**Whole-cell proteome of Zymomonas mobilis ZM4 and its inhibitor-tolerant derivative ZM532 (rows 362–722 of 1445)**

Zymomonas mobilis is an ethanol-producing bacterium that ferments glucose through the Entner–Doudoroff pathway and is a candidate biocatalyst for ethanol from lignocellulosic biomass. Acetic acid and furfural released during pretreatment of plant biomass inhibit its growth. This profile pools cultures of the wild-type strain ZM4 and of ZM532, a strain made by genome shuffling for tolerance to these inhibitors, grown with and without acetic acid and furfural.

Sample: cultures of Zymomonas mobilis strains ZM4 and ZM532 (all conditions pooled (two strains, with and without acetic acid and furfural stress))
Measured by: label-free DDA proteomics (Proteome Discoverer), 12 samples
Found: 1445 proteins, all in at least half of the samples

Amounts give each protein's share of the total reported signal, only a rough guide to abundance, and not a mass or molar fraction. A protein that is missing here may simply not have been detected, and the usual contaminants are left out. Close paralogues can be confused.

362. WP_014500538.1 (UDP-glucose/GDP-mannose dehydrogenase family protein) [0.035%]
363. rimP (Ribosome maturation factor RimP) [0.035%]
364. WP_014501086.1 (glutamate-5-semialdehyde dehydrogenase) [0.035%]
365. WP_014501037.1 (gluconokinase) [0.035%]
366. WP_014500394.1 (thioredoxin) [0.035%]
367. WP_014501030.1 (UTP--glucose-1-phosphate uridylyltransferase GalU) [0.035%]
368. WP_011241143.1 (type I methionyl aminopeptidase) [0.034%]
369. WP_014500493.1 (glutamate--tRNA ligase) [0.034%]
370. WP_014466418.1 (SDR family oxidoreductase) [0.034%]
371. WP_014500685.1 (bifunctional (p)ppGpp synthetase/guanosine-3',5'-bis(diphosphate) 3'-pyrophosphohydrolase) [0.034%]
372. WP_011240149.1 (peptide chain release factor 2) [0.034%]
373. WP_014500950.1 (NAD-dependent malic enzyme) [0.034%]
374. WP_014500823.1 (anthranilate synthase component I) [0.034%]
375. WP_011241195.1 (transcriptional repressor) [0.034%]
376. WP_014501174.1 (porin family protein) [0.034%]
377. WP_014500504.1 (HpnM family protein) [0.034%]
378. WP_014500679.1 (3-isopropylmalate dehydratase small subunit) [0.033%]
379. WP_011241331.1 (cytochrome ubiquinol oxidase subunit I) [0.033%]
380. WP_014500968.1 (adenosine kinase) [0.033%]
381. WP_011240839.1 (RNA polymerase-binding protein DksA) [0.033%]
382. WP_041573411.1 (aminotransferase class I/II-fold pyridoxal phosphate-dependent enzyme) [0.033%]
383. WP_014501032.1 (hypothetical protein) [0.033%]
384. WP_014500528.1 (UDP-N-acetylmuramate dehydrogenase) [0.032%]
385. WP_014500582.1 (3'(2'),5'-bisphosphate nucleotidase CysQ) [0.032%]
386. infA (Translation initiation factor IF-1) [0.032%]
387. WP_014500479.1 (catalase) [0.032%]
388. WP_014501131.1 (antibiotic biosynthesis monooxygenase) [0.032%]
389. WP_014500487.1 (LPS biosynthesis protein) [0.032%]
390. prfA (Peptide chain release factor 1) [0.032%]
391. WP_011241003.1 (bifunctional ADP-dependent NAD(P)H-hydrate dehydratase/NAD(P)H-hydrate epimerase) [0.032%]
392. WP_014500627.1 [0.032%]
393. WP_014500521.1 (carbohydrate porin) [0.032%]
394. WP_014500497.1 (serine hydrolase) [0.031%]
395. WP_014500830.1 (acyl-CoA/acyl-ACP dehydrogenase) [0.031%]
396. WP_014500801.1 (Fe-S cluster assembly protein SufB) [0.031%]
397. WP_014500640.1 (cysteine--tRNA ligase) [0.031%]
398. WP_014500428.1 (aminotransferase class V-fold PLP-dependent enzyme) [0.031%]
399. WP_014500296.1 (4-hydroxythreonine-4-phosphate dehydrogenase PdxA) [0.031%]
400. WP_012817038.1 (adenosine deaminase) [0.031%]
401. WP_011241461.1 (biopolymer transporter ExbD) [0.031%]
402. WP_014500482.1 (bifunctional methylenetetrahydrofolate dehydrogenase/methenyltetrahydrofolate cyclohydrolase) [0.031%]
403. WP_014501038.1 (GntP family permease) [0.031%]
404. WP_011240278.1 (rod shape-determining protein) [0.031%]
405. WP_011241144.1 (competence/damage-inducible protein A) [0.03%]
406. WP_014500839.1 (PBP1A family penicillin-binding protein) [0.03%]
407. WP_012817251.1 (nitrate/sulfonate/bicarbonate ABC transporter ATP-binding protein) [0.03%]
408. WP_011240134.1 (class I fructose-bisphosphate aldolase) [0.03%]
409. ddl (D-alanine--D-alanine ligase) [0.03%]
410. WP_011241467.1 (VOC family protein) [0.03%]
411. WP_014500833.1 (S9 family peptidase) [0.03%]
412. WP_014501097.1 (tryptophan--tRNA ligase) [0.03%]
413. WP_014500771.1 (DNA mismatch repair endonuclease MutL) [0.03%]
414. WP_014500908.1 (hypothetical protein) [0.03%]
415. WP_011240818.1 (HlyD family efflux transporter periplasmic adaptor subunit) [0.03%]
416. WP_011241169.1 (toxic anion resistance protein) [0.03%]
417. WP_014500838.1 (bifunctional UDP-N-acetylglucosamine diphosphorylase/glucosamine-1-phosphate N-acetyltransferase GlmU) [0.029%]
418. WP_014501087.1 (outer membrane protein assembly factor BamD) [0.029%]
419. WP_011240465.1 (ATP-binding protein) [0.029%]
420. WP_012817324.1 (Fe-S cluster assembly ATPase SufC) [0.029%]
421. WP_011240960.1 (carbonic anhydrase) [0.029%]
422. WP_011240254.1 (DUF3035 domain-containing protein) [0.029%]
423. mscL (Large-conductance mechanosensitive channel) [0.029%]
424. WP_014501219.1 (alpha/beta fold hydrolase) [0.028%]
425. WP_014501154.1 (phosphoribosylformylglycinamidine synthase subunit PurQ) [0.028%]
426. WP_011240009.1 (lactate utilization protein) [0.028%]
427. WP_014500910.1 (ribonuclease PH) [0.028%]
428. WP_011240634.1 (glutaredoxin 3) [0.028%]
429. WP_014500437.1 (SapC family protein) [0.028%]
430. rsfS (Ribosomal silencing factor RsfS) [0.028%]
431. WP_014500739.1 (DUF541 domain-containing protein) [0.028%]
432. WP_014500276.1 (ABC-F family ATP-binding cassette domain-containing protein) [0.028%]
433. WP_014501031.1 (L,D-transpeptidase family protein) [0.027%]
434. WP_014501010.1 (electron transport complex subunit RsxC) [0.027%]
435. WP_014500803.1 (cysteine desulfurase) [0.027%]
436. WP_014501214.1 (NifU family protein) [0.027%]
437. WP_012817372.1 [0.027%]
438. WP_014500948.1 (hypothetical protein) [0.027%]
439. WP_011240380.1 (riboflavin synthase) [0.027%]
440. WP_014500560.1 (LysR family transcriptional regulator) [0.027%]
441. accA (Acetyl-coenzyme A carboxylase carboxyl transferase subunit alpha) [0.027%]
442. WP_014501211.1 (5-(carboxyamino)imidazole ribonucleotide synthase) [0.027%]
443. WP_014500712.1 (DNA polymerase I) [0.026%]
444. WP_014500565.1 ([protein-PII] uridylyltransferase) [0.026%]
445. WP_014500953.1 (U32 family peptidase) [0.026%]
446. glmM (Phosphoglucosamine mutase) [0.026%]
447. WP_014500606.1 (type I-F CRISPR-associated protein Csy3) [0.026%]
448. WP_014500732.1 (hypothetical protein) [0.026%]
449. WP_014500571.1 (cysteine synthase A) [0.026%]
450. WP_014500873.1 (bifunctional folylpolyglutamate synthase/dihydrofolate synthase) [0.025%]
451. WP_011240105.1 (YggS family pyridoxal phosphate-dependent enzyme) [0.025%]
452. WP_014501074.1 (phosphoserine transaminase) [0.025%]
453. WP_014500554.1 (dihydroorotase) [0.025%]
454. WP_011241289.1 (50S ribosomal protein L35) [0.025%]
455. WP_011241574.1 (oxidoreductase) [0.025%]
456. WP_014500391.1 (nucleotidyltransferase family protein) [0.025%]
457. WP_011240901.1 (phage shock protein PspA) [0.025%]
458. WP_011240794.1 (glutathione S-transferase) [0.025%]
459. WP_011240624.1 (peptide chain release factor 3) [0.025%]
460. WP_014501056.1 (energy transducer TonB) [0.025%]
461. WP_011240157.1 (glutamate 5-kinase) [0.025%]
462. WP_041573417.1 (HAMP domain-containing protein) [0.025%]
463. WP_014500353.1 (electron transfer flavoprotein-ubiquinone oxidoreductase) [0.025%]
464. WP_014500846.1 (acyl-CoA thioesterase) [0.025%]
465. WP_011240223.1 (multidrug efflux RND transporter permease subunit) [0.024%]
466. WP_011240802.1 (aldose 1-epimerase family protein) [0.024%]
467. WP_014500336.1 (DEAD/DEAH box helicase) [0.024%]
468. WP_014500923.1 (quinone oxidoreductase) [0.024%]
469. WP_014500375.1 (c-type cytochrome) [0.024%]
470. WP_011240351.1 (RluA family pseudouridine synthase) [0.024%]
471. WP_014500489.1 (glucan biosynthesis protein D) [0.024%]
472. WP_011240270.1 (RNA chaperone Hfq) [0.024%]
473. WP_011240167.1 (ferredoxin family protein) [0.024%]
474. WP_014500680.1 (serine hydrolase) [0.024%]
475. WP_014501200.1 (glycine--tRNA ligase subunit alpha) [0.024%]
476. WP_014500687.1 (chemotaxis protein CheA) [0.024%]
477. xseB (Exodeoxyribonuclease 7 small subunit) [0.023%]
478. WP_014500752.1 (SDR family oxidoreductase) [0.023%]
479. WP_014501040.1 (ferredoxin--NADP reductase) [0.023%]
480. WP_011241107.1 (accessory factor UbiK family protein) [0.023%]
481. WP_014501218.1 (S9 family peptidase) [0.023%]
482. WP_014501015.1 ((d)CMP kinase) [0.023%]
483. WP_011240107.1 (L-aspartate oxidase) [0.023%]
484. WP_014500591.1 (RNA degradosome polyphosphate kinase) [0.023%]
485. WP_011240116.1 (hypothetical protein) [0.023%]
486. ubiE (Ubiquinone/menaquinone biosynthesis C-methyltransferase UbiE) [0.023%]
487. WP_014500601.1 (methylenetetrahydrofolate--tRNA-(uracil(54)-C(5))-methyltransferase (FADH(2)-oxidizing) TrmFO) [0.023%]
488. WP_011240355.1 (ribonucleotide-diphosphate reductase subunit beta) [0.022%]
489. WP_014500909.1 (RsmB/NOP family class I SAM-dependent RNA methyltransferase) [0.022%]
490. WP_014500332.1 (ACP S-malonyltransferase) [0.022%]
491. WP_014501231.1 [0.022%]
492. dnaJ (Chaperone protein DnaJ) [0.022%]
493. WP_014500563.1 (peptidylprolyl isomerase) [0.022%]
494. WP_011240151.1 (anthranilate phosphoribosyltransferase) [0.022%]
495. WP_011240622.1 (monooxygenase) [0.021%]
496. WP_014500965.1 (NAD(P)-dependent glycerol-3-phosphate dehydrogenase) [0.021%]
497. WP_014501036.1 (outer membrane protein assembly factor BamD) [0.021%]
498. WP_014500811.1 (DUF459 domain-containing protein) [0.021%]
499. WP_141916864.1 (type I restriction-modification system endonuclease) [0.021%]
500. WP_014501067.1 (chorismate synthase) [0.021%]
501. WP_012817246.1 (orotidine-5'-phosphate decarboxylase) [0.021%]
502. WP_011240416.1 (dihydrolipoyl dehydrogenase) [0.021%]
503. WP_011240659.1 (Asp-tRNA(Asn)/Glu-tRNA(Gln) amidotransferase subunit GatC) [0.021%]
504. hisH (Imidazole glycerol phosphate synthase subunit HisH) [0.021%]
505. WP_014501100.1 (succinyl-diaminopimelate desuccinylase) [0.021%]
506. WP_014500378.1 (lipoyl synthase) [0.021%]
507. WP_014500523.1 (SPOR domain-containing protein) [0.021%]
508. WP_011240469.1 (chorismate mutase) [0.021%]
509. WP_014501209.1 (insulinase family protein) [0.021%]
510. WP_011241625.1 (50S ribosomal protein L32) [0.021%]
511. WP_014500874.1 (acetyl-CoA carboxylase carboxyltransferase subunit beta) [0.021%]
512. WP_011241045.1 (dipeptide epimerase) [0.021%]
513. WP_014501220.1 (response regulator) [0.021%]
514. WP_011241192.1 (inositol monophosphatase) [0.021%]
515. WP_049779049.1 (imidazoleglycerol-phosphate dehydratase HisB) [0.02%]
516. WP_014500794.1 (Hsp33 family molecular chaperone HslO) [0.02%]
517. thyA (Thymidylate synthase) [0.02%]
518. WP_049779047.1 (thioredoxin domain-containing protein) [0.02%]
519. WP_011240530.1 (flagellar motor switch protein FliG) [0.02%]
520. WP_011241299.1 (efflux RND transporter periplasmic adaptor subunit) [0.02%]
521. WP_014500419.1 (LemA family protein) [0.02%]
522. WP_014500649.1 (2-hydroxyacid dehydrogenase) [0.02%]
523. WP_014500672.1 (dihydroorotate oxidase) [0.02%]
524. pstB (Phosphate import ATP-binding protein PstB) [0.02%]
525. WP_014501068.1 (DnaJ domain-containing protein) [0.02%]
526. WP_014501035.1 (penicillin-binding protein activator) [0.02%]
527. WP_014500455.1 (efflux transporter outer membrane subunit) [0.02%]
528. WP_012816914.1 (5-aminolevulinate synthase) [0.019%]
529. WP_011241046.1 (GTP cyclohydrolase I FolE) [0.019%]
530. WP_012817264.1 (30S ribosome-binding factor RbfA) [0.019%]
531. WP_011241283.1 (DUF4167 domain-containing protein) [0.019%]
532. WP_014501202.1 (hypothetical protein) [0.019%]
533. WP_014501135.1 (SDR family oxidoreductase) [0.019%]
534. WP_012816959.1 (tRNA dihydrouridine synthase DusB) [0.019%]
535. WP_014501069.1 (dihydroorotase) [0.019%]
536. WP_014501088.1 (helix-turn-helix domain-containing protein) [0.019%]
537. WP_014500593.1 (phosphoribosylglycinamide formyltransferase) [0.019%]
538. WP_014501237.1 (agmatine deiminase family protein) [0.019%]
539. WP_012817606.1 (phosphate acyltransferase PlsX) [0.019%]
540. WP_014500558.1 (GMC family oxidoreductase) [0.019%]
541. WP_011240383.1 (response regulator transcription factor) [0.019%]
542. WP_011240562.1 (F0F1 ATP synthase subunit C) [0.019%]
543. WP_014466443.1 (type I restriction-modification system subunit M) [0.018%]
544. WP_011240776.1 (nitronate monooxygenase) [0.018%]
545. WP_014500650.1 (Holliday junction branch migration protein RuvA) [0.018%]
546. WP_012816841.1 (aldo/keto reductase) [0.018%]
547. mnmA (tRNA-specific 2-thiouridylase MnmA) [0.018%]
548. WP_014500745.1 (hypothetical protein) [0.018%]
549. WP_014500676.1 (ATP-binding cassette domain-containing protein) [0.018%]
550. WP_014501118.1 (homoserine kinase) [0.018%]
551. WP_014500701.1 (ribosome-associated translation inhibitor RaiA) [0.018%]
552. WP_014500547.1 (ribosome-associated ATPase/putative transporter RbbA) [0.018%]
553. WP_014501176.1 (3-deoxy-manno-octulosonate cytidylyltransferase) [0.018%]
554. WP_014501137.1 (Dyp-type peroxidase) [0.018%]
555. WP_014501081.1 (aldo/keto reductase) [0.018%]
556. rsmA (Ribosomal RNA small subunit methyltransferase A) [0.018%]
557. WP_014500961.1 (glutathione synthase) [0.018%]
558. WP_011241634.1 (DUF177 domain-containing protein) [0.018%]
559. rppH (RNA pyrophosphohydrolase) [0.017%]
560. WP_014501094.1 (transcription-repair coupling factor) [0.017%]
561. WP_014500395.1 (ribonuclease R) [0.017%]
562. WP_014500796.1 (hypothetical protein) [0.017%]
563. WP_011240691.1 (cysteine synthase A) [0.017%]
564. WP_014500644.1 (phosphomethylpyrimidine synthase ThiC) [0.017%]
565. WP_014500512.1 (dCTP deaminase) [0.017%]
566. cysD (Sulfate adenylyltransferase subunit 2) [0.017%]
567. hpnD (Presqualene diphosphate synthase) [0.017%]
568. WP_014500534.1 (UDP-N-acetylmuramoyl-L-alanyl-D-glutamate--2,6-diaminopimelate ligase) [0.017%]
569. WP_014500731.1 (hypothetical protein) [0.017%]
570. WP_014500749.1 (ferrochelatase) [0.017%]
571. WP_011241620.1 (protein translocase subunit SecF) [0.017%]
572. WP_014500555.1 (aspartate carbamoyltransferase catalytic subunit) [0.017%]
573. WP_012817538.1 (heparinase) [0.017%]
574. WP_012817470.1 (DUF2312 domain-containing protein) [0.017%]
575. WP_014501044.1 (methionine synthase) [0.017%]
576. WP_014500531.1 (UDP-N-acetylmuramoyl-L-alanine--D-glutamate ligase) [0.017%]
577. ribH (6,7-dimethyl-8-ribityllumazine synthase) [0.017%]
578. WP_014500930.1 (tRNA uridine-5-carboxymethylaminomethyl(34) synthesis enzyme MnmG) [0.017%]
579. WP_011240907.1 (signal recognition particle-docking protein FtsY) [0.017%]
580. WP_014500495.1 (hypothetical protein) [0.017%]
581. WP_012817163.1 (alpha/beta hydrolase) [0.016%]
582. WP_014501175.1 (outer membrane beta-barrel protein) [0.016%]
583. WP_014500831.1 (hypothetical protein) [0.016%]
584. WP_014500666.1 (TonB-dependent receptor) [0.016%]
585. WP_011241217.1 (DUF3576 domain-containing protein) [0.016%]
586. WP_041573397.1 (DNA translocase FtsK) [0.016%]
587. WP_011241180.1 (hypothetical protein) [0.016%]
588. WP_014501212.1 (5-(carboxyamino)imidazole ribonucleotide mutase) [0.016%]
589. WP_012816950.1 (thioredoxin-disulfide reductase) [0.016%]
590. hslV (ATP-dependent protease subunit HslV) [0.016%]
591. WP_014500707.1 (helicase) [0.015%]
592. WP_014500740.1 (efflux RND transporter periplasmic adaptor subunit) [0.015%]
593. WP_011240051.1 (chemotaxis protein CheW) [0.015%]
594. WP_011241718.1 (biopolymer transporter ExbD) [0.015%]
595. WP_014500980.1 (carboxylating nicotinate-nucleotide diphosphorylase) [0.015%]
596. WP_014500339.1 (glutathione-disulfide reductase) [0.015%]
597. WP_014500776.1 (DNA ligase (NAD(+)) LigA) [0.015%]
598. WP_014500494.1 (NAD+ synthase) [0.015%]
599. WP_012817123.1 (cell division protein FtsA) [0.015%]
600. WP_014500359.1 (N-succinylarginine dihydrolase) [0.015%]
601. WP_014500517.1 (peptidylprolyl isomerase) [0.015%]
602. WP_014500541.1 (30S ribosomal protein S12 methylthiotransferase RimO) [0.015%]
603. WP_014501119.1 (MMPL family transporter) [0.015%]
604. WP_011240143.1 (MurR/RpiR family transcriptional regulator) [0.015%]
605. WP_014501063.1 (GTP cyclohydrolase II) [0.015%]
606. WP_014500432.1 (MCE family protein) [0.015%]
607. ZMO1353 (UPF0303 protein ZMO1353) [0.015%]
608. WP_014500747.1 (exodeoxyribonuclease VII large subunit) [0.015%]
609. hisE (Phosphoribosyl-ATP pyrophosphatase) [0.015%]
610. miaB (tRNA-2-methylthio-N(6)-dimethylallyladenosine synthase) [0.015%]
611. WP_011240559.1 (YdbL family protein) [0.015%]
612. WP_014501168.1 (imidazole glycerol phosphate synthase subunit HisF) [0.015%]
613. WP_014501085.1 (23S rRNA (pseudouridine(1915)-N(3))-methyltransferase RlmH) [0.015%]
614. WP_014500568.1 (hypothetical protein) [0.015%]
615. WP_014500928.1 (aldo/keto reductase) [0.015%]
616. WP_011240549.1 (phosphoribosyltransferase) [0.015%]
617. WP_014500850.1 (indole-3-glycerol phosphate synthase TrpC) [0.015%]
618. WP_014500884.1 (flagellar hook-associated protein FlgK) [0.015%]
619. WP_014500869.1 (AAA family ATPase) [0.015%]
620. WP_014500667.1 (S1/P1 Nuclease) [0.014%]
621. WP_014500754.1 (amidohydrolase) [0.014%]
622. WP_014500380.1 (CinA family protein) [0.014%]
623. WP_011240348.1 (glycine zipper 2TM domain-containing protein) [0.014%]
624. WP_014500329.1 (mannose-1-phosphate guanylyltransferase/mannose-6-phosphate isomerase) [0.014%]
625. WP_014500509.1 (NAD-dependent epimerase/dehydratase family protein) [0.014%]
626. WP_014500415.1 (DNA topoisomerase IV subunit A) [0.014%]
627. WP_014500306.1 (N-acetylmuramic acid 6-phosphate etherase) [0.014%]
628. WP_014500348.1 (HesA/MoeB/ThiF family protein) [0.014%]
629. WP_099045772.1 (zinc-binding dehydrogenase) [0.014%]
630. WP_012816859.1 (peptidyl-prolyl cis-trans isomerase) [0.014%]
631. WP_014501104.1 (YihA family ribosome biogenesis GTP-binding protein) [0.014%]
632. WP_014501055.1 (hypothetical protein) [0.014%]
633. WP_011241157.1 (N-carbamoylputrescine amidase) [0.014%]
634. WP_012817151.1 (cytochrome c) [0.014%]
635. WP_011241519.1 (monooxygenase) [0.014%]
636. WP_014500916.1 (phosphoadenylyl-sulfate reductase) [0.014%]
637. WP_014500406.1 (diaminopimelate epimerase) [0.014%]
638. WP_014501149.1 (cobaltochelatase subunit CobT) [0.014%]
639. WP_011240120.1 (biopolymer transporter ExbB) [0.013%]
640. WP_014501098.1 (Tim44 domain-containing protein) [0.013%]
641. tatA (Sec-independent protein translocase protein TatA) [0.013%]
642. WP_014501091.1 (phosphoenolpyruvate--protein phosphotransferase) [0.013%]
643. rnd (Ribonuclease D) [0.013%]
644. WP_014500550.1 (SDR family oxidoreductase) [0.013%]
645. WP_014500737.1 (efflux RND transporter periplasmic adaptor subunit) [0.013%]
646. WP_011240639.1 (hydroxyacylglutathione hydrolase) [0.013%]
647. WP_011241085.1 (LacI family transcriptional regulator) [0.013%]
648. WP_011240387.1 (class II fructose-bisphosphatase) [0.013%]
649. WP_014501191.1 (purine nucleoside permease) [0.013%]
650. WP_012817097.1 (DUF192 domain-containing protein) [0.013%]
651. WP_011240655.1 (efflux transporter outer membrane subunit) [0.013%]
652. WP_014501054.1 (S-(hydroxymethyl)glutathione dehydrogenase/class III alcohol dehydrogenase) [0.013%]
653. WP_014501146.1 (BolA family transcriptional regulator) [0.013%]
654. WP_014500795.1 (DNA topoisomerase IV subunit B) [0.013%]
655. ruvB (Holliday junction branch migration complex subunit RuvB) [0.013%]
656. WP_014501207.1 (DNA polymerase III subunit delta) [0.013%]
657. WP_014500542.1 (leucyl aminopeptidase family protein) [0.013%]
658. WP_011240443.1 (preprotein translocase subunit SecY) [0.013%]
659. WP_014500286.1 (polyisoprenoid-binding protein) [0.013%]
660. WP_014500907.1 ((Fe-S)-binding protein) [0.013%]
661. WP_014500855.1 (thymidine kinase) [0.013%]
662. WP_011241087.1 (GMC family oxidoreductase) [0.013%]
663. WP_011240104.1 (low molecular weight phosphotyrosine protein phosphatase) [0.013%]
664. WP_011241426.1 (prephenate dehydratase) [0.012%]
665. WP_014500905.1 (adenosine deaminase) [0.012%]
666. rnc (Ribonuclease 3) [0.012%]
667. WP_011241714.1 (preprotein translocase subunit SecE) [0.012%]
668. aroK (Shikimate kinase) [0.012%]
669. WP_014500969.1 (hypothetical protein) [0.012%]
670. WP_014500402.1 (cellulose biosynthesis protein BcsC) [0.012%]
671. WP_014500834.1 (aminopeptidase P family protein) [0.012%]
672. WP_014501050.1 (serine acetyltransferase) [0.012%]
673. WP_014500340.1 (potassium transporter Kup) [0.012%]
674. WP_014501185.1 (alpha/beta hydrolase) [0.012%]
675. WP_011240261.1 (AAA family ATPase) [0.012%]
676. WP_012817502.1 (biotin synthase BioB) [0.012%]
677. WP_014500295.1 (hypothetical protein) [0.012%]
678. gmk (Guanylate kinase) [0.012%]
679. WP_014501062.1 (outer membrane lipoprotein carrier protein LolA) [0.012%]
680. WP_011241597.1 (ribonuclease I) [0.012%]
681. WP_014500807.1 (arginase family protein) [0.012%]
682. WP_011240354.1 (HAD family phosphatase) [0.012%]
683. WP_014501084.1 (peptidoglycan DD-metalloendopeptidase family protein) [0.012%]
684. WP_011240633.1 (histidine phosphotransferase) [0.012%]
685. WP_014500319.1 (mandelate racemase/muconate lactonizing enzyme family protein) [0.012%]
686. WP_014500545.1 (sporulation protein) [0.012%]
687. WP_011240731.1 (replicative DNA helicase) [0.012%]
688. WP_011240827.1 (hopanoid biosynthesis-associated protein HpnK) [0.012%]
689. WP_014500674.1 (aminodeoxychorismate synthase component I) [0.012%]
690. WP_014500802.1 (SufD family Fe-S cluster assembly protein) [0.011%]
691. WP_014500688.1 (hypothetical protein) [0.011%]
692. WP_014500360.1 (beta-N-acetylhexosaminidase) [0.011%]
693. WP_014501060.1 (ubiquinone biosynthesis protein UbiH) [0.011%]
694. WP_014500693.1 (aldo/keto reductase) [0.011%]
695. WP_014501059.1 (tetratricopeptide repeat protein) [0.011%]
696. phoU (Phosphate-specific transport system accessory protein PhoU homolog) [0.011%]
697. hisI (Phosphoribosyl-AMP cyclohydrolase) [0.011%]
698. WP_011240216.1 (LPS export ABC transporter ATP-binding protein) [0.011%]
699. WP_014501053.1 (peptidoglycan editing factor PgeF) [0.011%]
700. WP_014500858.1 (PQQ-dependent sugar dehydrogenase) [0.011%]
701. WP_014501043.1 (5-methyltetrahydrofolate--homocysteine methyltransferase) [0.011%]
702. WP_014500562.1 (efflux RND transporter permease subunit) [0.011%]
703. WP_014500354.1 (4-(cytidine 5'-diphospho)-2-C-methyl-D-erythritol kinase) [0.011%]
704. WP_011240831.1 (TonB-dependent receptor) [0.011%]
705. WP_014500871.1 (pseudouridine synthase) [0.011%]
706. WP_014500290.1 (RsmB/NOP family class I SAM-dependent RNA methyltransferase) [0.011%]
707. WP_014501229.1 (gamma-glutamyltransferase) [0.011%]
708. WP_011240397.1 (P-II family nitrogen regulator) [0.011%]
709. def (Peptide deformylase) [0.011%]
710. WP_011240026.1 (shikimate dehydrogenase) [0.011%]
711. WP_014500300.1 (fumarate hydratase) [0.011%]
712. WP_011240948.1 (glutathione S-transferase family protein) [0.011%]
713. WP_011241483.1 (DUF3297 family protein) [0.011%]
714. WP_011240654.1 (efflux RND transporter periplasmic adaptor subunit) [0.011%]
715. WP_011240392.1 (CoA ester lyase) [0.011%]
716. WP_025420193.1 (tRNA (adenosine(37)-N6)-threonylcarbamoyltransferase complex transferase subunit TsaD) [0.011%]
717. WP_014500533.1 (UDP-N-acetylmuramoyl-tripeptide--D-alanyl-D-alanine ligase) [0.011%]
718. WP_014501151.1 (ferrous iron transport protein B) [0.011%]
719. WP_014500769.1 (hypothetical protein) [0.011%]
720. WP_014501112.1 (ABC transporter substrate-binding protein) [0.01%]
721. WP_014501152.1 (DNA polymerase III subunit alpha) [0.01%]
722. WP_014501019.1 (ATP-binding cassette domain-containing protein) [0.01%]